**RKR1, E3 ubiquitin-protein ligase listerin in Saccharomyces cerevisiae**

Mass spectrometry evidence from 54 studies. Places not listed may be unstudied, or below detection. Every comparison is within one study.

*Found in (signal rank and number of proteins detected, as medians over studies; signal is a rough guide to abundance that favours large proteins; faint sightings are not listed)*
  cultured cells — #1700 of 3600 (48 studies, middle half 1200 to 2100)

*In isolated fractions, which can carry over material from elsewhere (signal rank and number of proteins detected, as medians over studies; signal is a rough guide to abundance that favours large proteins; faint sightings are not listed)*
  cultured cells, crude membranes — #280 of 3500 (1 study)
  cultured cells, ribosomes — #290 of 1900 (1 study)
  cultured cells, 78,000 g pellet — #590 of 2800 (1 study)
  cultured cells, carbonate-washed membranes — #600 of 2900 (1 study)
  cultured cells, chromatin — #1100 of 4600 (1 study)
  cultured cells, insoluble fraction — #900 of 3200 (1 study)

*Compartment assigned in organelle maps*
  cytosol — yeast cells

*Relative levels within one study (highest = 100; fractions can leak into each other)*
  fractions of cultured cells: 78,000 g pellet 100, cytosol 39, 24,000 g pellet 33, 1,000 g pellet 32, down to 6,000 g pellet 13

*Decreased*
  Saccharomyces cerevisiae chemostat cultures at dilution rate 0.2 per hour; nitrogen limitation (C/N 30) vs carbon limitation: 1.4x (n=2)
  Saccharomyces cerevisiae chemostat cultures at dilution rate 0.2 per hour; nitrogen limitation (C/N 50) vs carbon limitation: 1.7x (n=2)
  Saccharomyces cerevisiae chemostat cultures at dilution rate 0.2 per hour; nitrogen limitation (C/N 115) vs carbon limitation: 2.1x (n=2)

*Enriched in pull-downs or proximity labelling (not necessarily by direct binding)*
  anti-GFP pull-downs from Saccharomyces cerevisiae cells grown in galactose medium; Hsp78-GFP pull-down vs control pull-down: quantified only in WT Hsp78-GFP (n=4)
  anti-Myc pull-downs from Saccharomyces cerevisiae cells; Myc-tagged N-terminal deletion Stm1 pull-down vs control pull-down: quantified only in Stm1 deltaN (n=3)
  anti-ALFA pull-downs from Saccharomyces cerevisiae cells; ALFA-tagged Lcb1 lacking transmembrane helix 1 pull-down vs untagged control pull-down: 2x (n=3)

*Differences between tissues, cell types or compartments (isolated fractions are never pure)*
  Saccharomyces cerevisiae cells expressing Elo3 bait grown in SCD complete medium; Elo3-isolated ER membranes vs whole cell lysate: 1.4x higher (n=3)